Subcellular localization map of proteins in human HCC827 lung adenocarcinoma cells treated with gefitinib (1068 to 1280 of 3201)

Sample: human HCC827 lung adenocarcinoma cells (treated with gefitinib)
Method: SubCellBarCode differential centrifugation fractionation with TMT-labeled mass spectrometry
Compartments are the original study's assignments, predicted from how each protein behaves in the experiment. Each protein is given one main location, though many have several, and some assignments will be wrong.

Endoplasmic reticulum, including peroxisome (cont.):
Gene,Accession,Note
TMEM245,Q9H330,
TMEM38B,Q9NVV0,
TMEM39B,Q9GZU3,
TMEM68,Q96MH6,
TMEM97,Q5BJF2,
TMPPE,Q6ZT21,
TMTC3,Q6ZXV5,
TMX1,Q9H3N1,
TMX3,Q96JJ7,
TNFRSF10A,O00220,UniProt's location: cell membrane and membrane raft
UBXN4,Q92575,
USE1,Q9NZ43,
VAPA,Q9P0L0,
VAPB,O95292,
VEZT,Q9HBM0,UniProt's location: cell membrane and cell projection
WFS1,O76024,
WLS,Q5T9L3,
ZMPSTE24,O75844,

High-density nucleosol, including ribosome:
Symbol,Accession,Note
AGO1,Q9UL18,
AGO2,Q9UKV8,
AGO3,Q9H9G7,
AHDC1,Q5TGY3,
ALDH16A1,Q8IZ83,
ALKBH2,Q6NS38,
APOBEC3C,Q9NRW3,
APTX,Q7Z2E3,
ASXL1,Q8IXJ9,
ATXN7,O15265,
ATXN7L2,Q5T6C5,
BAP1,Q92560,
BARD1,Q99728,
BBX,Q8WY36,
BCAS2,O75934,
BDP1,A6H8Y1,
BLM,P54132,
BRMS1,Q9HCU9,
BUD13,Q9BRD0,
C18orf21,Q32NC0,
C19orf53,Q9UNZ5,
CAPRIN1,Q14444,
CBX4,O00257,
CBX6,O95503,
CDC5L,Q99459,
CDK13,Q14004,
CHD3,Q12873,
CHD6,Q8TD26,
CHLSN,Q9BRJ6,UniProt's location: secreted
CIRBP,Q14011,
CKAP2L,Q8IYA6,
CMAS,Q8NFW8,
CTCF,P49711,
DCAF12,Q5T6F0,
DCP2,Q8IU60,
DDX20,Q9UHI6,
DDX23,Q9BUQ8,
DDX5,P17844,
DDX55,Q8NHQ9,
DERA,Q9Y315,
DGCR8,Q8WYQ5,
DHX29,Q7Z478,
DHX36,Q9H2U1,
DHX37,Q8IY37,
DHX57,Q6P158,
DIMT1,Q9UNQ2,
DROSHA,Q9NRR4,
EAPP,Q56P03,
EIF2AK2,P19525,
EIF3A,Q14152,
EIF3L,Q9Y262,
EME1,Q96AY2,
EP400,Q96L91,
EPC2,Q52LR7,
ERCC6,Q03468,
ERH,P84090,
ESCO2,Q56NI9,
EXOSC1,Q9Y3B2,
EXOSC10,Q01780,
EXOSC2,Q13868,
EXOSC3,Q9NQT5,
EXOSC4,Q9NPD3,
EXOSC5,Q9NQT4,
EXOSC6,Q5RKV6,
EXOSC7,Q15024,
EXOSC8,Q96B26,
EXOSC9,Q06265,
FAM120A,Q9NZB2,
FAM120C,Q9NX05,
FAM204A,Q9H8W3,
FAM32A,Q9Y421,
FAU,P62861,
FBXO11,Q86XK2,
FBXW4,P57775,
FIZ1,Q96SL8,
FMR1,Q06787,
FXR1,P51114,
FXR2,P51116,
G3BP1,Q13283,
G3BP2,Q9UN86,
GATAD1,Q8WUU5,
GEMIN2,O14893,
GEMIN4,P57678,
GEMIN8,Q9NWZ8,
GKAP1,Q5VSY0,UniProt's location: Golgi
GLYR1,Q49A26,
GON4L,Q3T8J9,
GPATCH4,Q5T3I0,
GTF3C2,Q8WUA4,
GZF1,Q9H116,
HBP1,O60381,
HELZ,P42694,
HELZ2,Q9BYK8,
HERC5,Q9UII4,
HNRNPA0,Q13151,
HNRNPAB,Q99729,
HNRNPD,Q14103,
HNRNPM,P52272,
HNRNPU,Q00839,
HNRNPUL1,Q9BUJ2,
IBTK,Q9P2D0,
IGF2BP1,Q9NZI8,
IGF2BP2,Q9Y6M1,
IGF2BP3,O00425,
IGHMBP2,P38935,
ILF2,Q12905,
ILF3,Q12906,
ING1,Q9UK53,
ING2,Q9H160,
ING3,Q9NXR8,
INO80B,Q9C086,
INTS1,Q8N201,
INTS2,Q9H0H0,
INTS6,Q9UL03,
JARID2,Q92833,
KAT2A,Q92830,
KDM2B,Q8NHM5,
KIF18A,Q8NI77,
KIF20B,Q96Q89,
KIN,O60870,
KMT2C,Q8NEZ4,
LARP1,Q6PKG0,
LARP1B,Q659C4,
LARP4,Q71RC2,
LARP4B,Q92615,
LSM11,P83369,
LSM14B,Q9BX40,
LYAR,Q9NX58,
MAP1A,P78559,
MBD4,O95243,
MED10,Q9BTT4,
MED12,Q93074,
MED13,Q9UHV7,
MED13L,Q71F56,
MED14,O60244,
MED17,Q9NVC6,
MED23,Q9ULK4,
MED24,O75448,
METTL16,Q86W50,
MKRN1,Q9UHC7,
MORF4L2,Q15014,
MOV10,Q9HCE1,
MPHOSPH6,Q99547,
MSI1,O43347,
MSI2,Q96DH6,
MSL1,Q68DK7,
MSL2,Q9HCI7,
MSL3,Q8N5Y2,
MUS81,Q96NY9,
MYNN,Q9NPC7,
NCBP1,Q09161,
NCBP2,P52298,
NCL,P19338,
NFX1,Q12986,
NOL12,Q9UGY1,
NPAT,Q14207,
NPM1,P06748,
NSD1,Q96L73,
NSUN2,Q08J23,
NSUN5,Q96P11,
NUFIP1,Q9UHK0,
NUSAP1,Q9BXS6,
PABPC1,P11940,
PABPC4,Q13310,
PARP2,Q9UGN5,
PATZ1,Q9HBE1,
PCGF2,P35227,
PHC2,Q8IXK0,
PHF10,Q8WUB8,
PHF6,Q8IWS0,
PLRG1,O43660,
POLR1E,Q9GZS1,
POLR3A,O14802,
POLR3B,Q9NW08,
POLR3D,P05423,
POP1,Q99575,
POP4,O95707,
PRDM15,P57071,
PRKRA,O75569,
PRPF19,Q9UMS4,
PRPF3,O43395,
PRPF31,Q8WWY3,
PRPF4,O43172,
PRPF6,O94906,
PRPF8,Q6P2Q9,
PRR3,P79522,
PRRC2A,P48634,
PRRC2B,Q5JSZ5,
PRRC2C,Q9Y520,
PUM2,Q8TB72,
PURA,Q00577,
RAB11FIP1,Q6WKZ4,
RAB11FIP5,Q9BXF6,
RBAK,Q9NYW8,
RBM3,P98179,